# Proximity labelling of endogenous p53 in doxorubicin-treated human HCT116 colon cancer cells

BioID fuses a bait protein to a promiscuous biotin ligase (BirA*) so that proteins near the bait become biotinylated and can be captured on streptavidin. Here BirA* was placed after endogenous TP53 in HCT116 colon cancer cells, separated by a T2A peptide that normally self-cleaves, so p53 and free BirA* are made separately. A cytidine base editor with a guide RNA then mutated the T2A site, giving an uncleaved p53–BirA* fusion. Cells were treated with doxorubicin, a DNA-damaging drug that stabilises and activates p53, and labelled with biotin; the fusion cells are compared with edited-line cells given the base editor without a guide, which express only free BirA*.

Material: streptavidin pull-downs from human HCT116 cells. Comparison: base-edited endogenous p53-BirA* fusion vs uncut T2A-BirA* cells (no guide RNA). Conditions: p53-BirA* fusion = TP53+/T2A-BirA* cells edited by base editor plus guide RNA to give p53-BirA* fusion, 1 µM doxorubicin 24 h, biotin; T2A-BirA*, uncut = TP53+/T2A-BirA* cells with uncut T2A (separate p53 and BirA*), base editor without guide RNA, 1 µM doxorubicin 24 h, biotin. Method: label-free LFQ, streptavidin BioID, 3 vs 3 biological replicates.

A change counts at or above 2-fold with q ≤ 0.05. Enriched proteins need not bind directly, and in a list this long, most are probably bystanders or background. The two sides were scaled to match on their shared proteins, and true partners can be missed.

Of 1253 proteins compared, 102 were enriched.

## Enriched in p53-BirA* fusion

| gene | protein id | protein name | fold | same direction in |
| --- | --- | --- | --- | --- |
| DMAP1 | Q9NPF5 | DNA methyltransferase 1-associated protein 1 | 27x | 3/3 |
| EPC1 | Q9H2F5 | Enhancer of polycomb homolog 1 | 25x | 3/3 |
| EP400 | Q96L91 | E1A-binding protein p400 | 24x | 3/3 |
| TRRAP | Q9Y4A5 | Transformation/transcription domain-associated protein | 16x | 3/3 |
| KAT5 | Q92993 | Histone acetyltransferase KAT5 | 14x | 3/3 |
| MED14 | O60244 | Mediator of RNA polymerase II transcription subunit 14 | 13x | 3/3 |
| CUL9 | Q8IWT3 | Cullin-9 | 12x | 3/3 |
| TP53 | P04637 | Cellular tumor antigen p53 | 11x | 3/3 |
| BRD4 | O60885 | Bromodomain-containing protein 4 | 10x | 3/3 |
| ING3 | Q9NXR8 | Inhibitor of growth protein 3 | 9.7x | 3/3 |
| MED12 | Q93074 | Mediator of RNA polymerase II transcription subunit 12 | 9.3x | 3/3 |
| MED1 | Q15648 | Mediator of RNA polymerase II transcription subunit 1 | 8.8x | 3/3 |
| EPC2 | Q52LR7 | Enhancer of polycomb homolog 2 | 7.4x | 3/3 |
| SUPT20H | Q8NEM7 | Transcription factor SPT20 homolog | 6.9x | 3/3 |
| MED11 | Q9P086 | Mediator of RNA polymerase II transcription subunit 11 | 6.7x | 2/2 |
| ZNF592 | Q92610 | Zinc finger protein 592 | 6.7x | 3/3 |
| ZMYND8 | Q9ULU4 | MYND-type zinc finger-containing chromatin reader ZMYND8 | 6.6x | 3/3 |
| YEATS2 | Q9ULM3 | YEATS domain-containing protein 2 | 6.5x | 3/3 |
| MED8 | Q96G25 | Mediator of RNA polymerase II transcription subunit 8 | 6.5x | 3/3 |
| YEATS4 | O95619 | YEATS domain-containing protein 4 | 6.5x | 3/3 |
| USP28 | Q96RU2 | Ubiquitin carboxyl-terminal hydrolase 28 | 6.4x | 3/3 |
| RPA2 | P15927 | Replication protein A 32 kDa subunit | 6.3x | 3/3 |
| MED17 | Q9NVC6 | Mediator of RNA polymerase II transcription subunit 17 | 6.2x | 3/3 |
| TADA3 | O75528 | Transcriptional adapter 3 | 5.8x | 3/3 |
| MED10 | Q9BTT4 | Mediator of RNA polymerase II transcription subunit 10 | 5.8x | 3/3 |
| TAF9 | Q16594 | Transcription initiation factor TFIID subunit 9 | 5.7x | 3/3 |
| TADA1 | Q96BN2 | Transcriptional adapter 1 | 5.6x | 3/3 |
| TAF6L | Q9Y6J9 | TAF6-like RNA polymerase II p300/CBP-associated factor-associated factor 65 kDa subunit 6L | 5.5x | 3/3 |
| TRIM24 | O15164 | Transcription intermediary factor 1-alpha | 5.5x | 3/3 |
| MED22 | Q15528 | Mediator of RNA polymerase II transcription subunit 22 | 5.4x | 3/3 |
| MED6 | O75586 | Mediator of RNA polymerase II transcription subunit 6 | 5.4x | 3/3 |
| SMG7 | Q92540 | Nonsense-mediated mRNA decay factor SMG7 | 5.3x | 3/3 |
| SUPT7L | O94864 | STAGA complex 65 subunit gamma | 5.2x | 3/3 |
| MED27 | Q6P2C8 | Mediator of RNA polymerase II transcription subunit 27 | 4.9x | 3/3 |
| TAF5L | O75529 | TAF5-like RNA polymerase II p300/CBP-associated factor-associated factor 65 kDa subunit 5L | 4.6x | 3/3 |
| ACTL6A | O96019 | Actin-like protein 6A | 4.4x | 3/3 |
| ARID1A | O14497 | AT-rich interactive domain-containing protein 1A | 4.2x | 3/3 |
| TAF1/TAF1L | P21675 | Transcription initiation factor TFIID subunit 1 | 4x | 3/3 |
| JUNB | P17275 | Transcription factor JunB | 3.8x | 3/3 |
| BPTF | Q12830 | Nucleosome-remodeling factor subunit BPTF | 3.8x | 3/3 |
| TOX4 | O94842 | TOX high mobility group box family member 4 | 3.7x | 3/3 |
| ZBTB33 | Q86T24 | Transcriptional regulator Kaiso | 3.7x | 3/3 |
| ZNF148 | Q9UQR1 | Zinc finger protein 148 | 3.6x | 3/3 |
| DPF2 | Q92785 | Zinc finger protein ubi-d4 | 3.6x | 3/3 |
| TAF5 | Q15542 | Transcription initiation factor TFIID subunit 5 | 3.5x | 3/3 |
| JMJD1C | Q15652 | Probable JmjC domain-containing histone demethylation protein 2C | 3.4x | 3/3 |
| CCNC | P24863 | Cyclin-C | 3.3x | 3/3 |
| SUPT3H | O75486 | Transcription initiation protein SPT3 homolog | 3.3x | 3/3 |
| SMARCC1 | Q92922 | SWI/SNF complex subunit SMARCC1 | 3.1x | 3/3 |
| PHC3 | Q8NDX5 | Polyhomeotic-like protein 3 | 3x | 3/3 |
| RFX1 | P22670 | MHC class II regulatory factor RFX1 | 2.9x | 3/3 |
| TAF6 | P49848 | Transcription initiation factor TFIID subunit 6 | 2.9x | 3/3 |
| TRIML2 | Q8N7C3 | Probable E3 ubiquitin-protein ligase TRIML2 | 2.9x | 3/3 |
| RPA3 | P35244 | Replication protein A 14 kDa subunit | 2.8x | 3/3 |
| TP53BP1 | Q12888 | TP53-binding protein 1 | 2.8x | 3/3 |
| MED15 | Q96RN5 | Mediator of RNA polymerase II transcription subunit 15 | 2.7x | 3/3 |
| GATAD2B | Q8WXI9 | Transcriptional repressor p66-beta | 2.6x | 3/3 |
| RPA1 | P27694 | Replication protein A 70 kDa DNA-binding subunit | 2.5x | 3/3 |
| SMARCB1 | Q12824 | SWI/SNF-related matrix-associated actin-dependent regulator of chromatin subfamily B member 1 | 2.5x | 3/3 |
| MTA2 | O94776 | Metastasis-associated protein MTA2 | 2.5x | 3/3 |
| GTF2E2 | P29084 | Transcription initiation factor IIE subunit beta | 2.5x | 3/3 |
| TAF7 | Q15545 | Transcription initiation factor TFIID subunit 7 | 2.4x | 3/3 |
| TRIM33 | Q9UPN9 | E3 ubiquitin-protein ligase TRIM33 | 2.4x | 3/3 |
| SIN3A | Q96ST3 | Paired amphipathic helix protein Sin3a | 2.4x | 3/3 |
| SMARCE1 | Q969G3 | SWI/SNF-related matrix-associated actin-dependent regulator of chromatin subfamily E member 1 | 2.4x | 3/3 |
| GTF3C5 | Q9Y5Q8 | General transcription factor 3C polypeptide 5 | 2.4x | 3/3 |
| MED4 | Q9NPJ6 | Mediator of RNA polymerase II transcription subunit 4 | 2.3x | 3/3 |
| GTF2F2 | P13984 | General transcription factor IIF subunit 2 | 2.3x | 3/3 |
| GATAD2A | Q86YP4 | Transcriptional repressor p66-alpha | 2.2x | 3/3 |
| GTF2I | P78347 | General transcription factor II-I | 2.2x | 3/3 |
| SMARCA4 | P51532 | SWI/SNF-related matrix-associated actin-dependent regulator of chromatin subfamily A member 4 | 2.2x | 3/3 |
| TAF4 | O00268 | Transcription initiation factor TFIID subunit 4 | 2.2x | 3/3 |
| SGF29 | Q96ES7 | SAGA-associated factor 29 | 2.2x | 3/3 |
| PPP1R10 | Q96QC0 | Serine/threonine-protein phosphatase 1 regulatory subunit 10 | 2.2x | 3/3 |
| SMARCC2 | Q8TAQ2 | SWI/SNF complex subunit SMARCC2 | 2.1x | 3/3 |
| GTF2F1 | P35269 | General transcription factor IIF subunit 1 | 2.1x | 3/3 |
| MTA1 | Q13330 | Metastasis-associated protein MTA1 | 2.1x | 3/3 |
| SMCHD1 | A6NHR9 | Structural maintenance of chromosomes flexible hinge domain-containing protein 1 | 2.1x | 3/3 |
| LARP7 | Q4G0J3 | La-related protein 7 | 2.1x | 3/3 |
| MED20 | Q9H944 | Mediator of RNA polymerase II transcription subunit 20 | 2x | 3/3 |
| USP7 | Q93009 | Ubiquitin carboxyl-terminal hydrolase 7 | 2x | 3/3 |
| DIDO1 | Q9BTC0 | Death-inducer obliterator 1 | 2x | 3/3 |

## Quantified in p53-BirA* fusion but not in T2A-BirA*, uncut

| symbol | accession | protein | replicates detected |
| --- | --- | --- | --- |
| MCRS1 | Q96EZ8 | Microspherule protein 1 | 3/3 |
| ZMYM4 | Q5VZL5 | Zinc finger MYM-type protein 4 | 3/3 |
| MED18 | Q9BUE0 | Mediator of RNA polymerase II transcription subunit 18 | 3/3 |
| TAF12 | Q16514 | Transcription initiation factor TFIID subunit 12 | 3/3 |
| SCML2 | Q9UQR0 | Sex comb on midleg-like protein 2 | 3/3 |
| DDX54 | Q8TDD1 | ATP-dependent RNA helicase DDX54 | 3/3 |
| KAT2A | Q92830 | Histone acetyltransferase KAT2A | 3/3 |
| MED13L | Q71F56 | Mediator of RNA polymerase II transcription subunit 13-like | 3/3 |
| FLYWCH2 | Q96CP2 | FLYWCH family member 2 | 3/3 |
| TAF8 | Q7Z7C8 | Transcription initiation factor TFIID subunit 8 | 3/3 |
| MED24 | O75448 | Mediator of RNA polymerase II transcription subunit 24 | 3/3 |
| ANP32E | Q9BTT0 | Acidic leucine-rich nuclear phosphoprotein 32 family member E | 3/3 |
| CUL7 | Q14999 | Cullin-7 | 3/3 |
| DSG2 | Q14126 | Desmoglein-2 | 3/3 |
| POGZ | Q7Z3K3 | Pogo transposable element with ZNF domain | 3/3 |
| INTS12 | Q96CB8 | Integrator complex subunit 12 | 3/3 |
| WDHD1 | O75717 | WD repeat and HMG-box DNA-binding protein 1 | 3/3 |
| WIZ | O95785 | Protein Wiz | 3/3 |
| TIMM50 | Q3ZCQ8 | Mitochondrial import inner membrane translocase subunit TIM50 | 3/3 |
| NCAPD3 | P42695 | Condensin-2 complex subunit D3 | 3/3 |

The proteins enriched next to p53 are dominated by transcriptional co-regulators: the TIP60/p400 acetyltransferase complex (DMAP1, EPC1, EP400, TRRAP, KAT5, ING3, YEATS4), many Mediator subunits, and SAGA/ATAC components (SUPT20H, TADA1, TADA3, TAF6L, KAT2A, SGF29). Known p53 partners such as CUL7, CUL9, USP28 and TP53BP1 also appear. Proximity labelling marks neighbours within a short radius rather than only direct binders, and p53 itself is enriched because the fusion labels its own bait.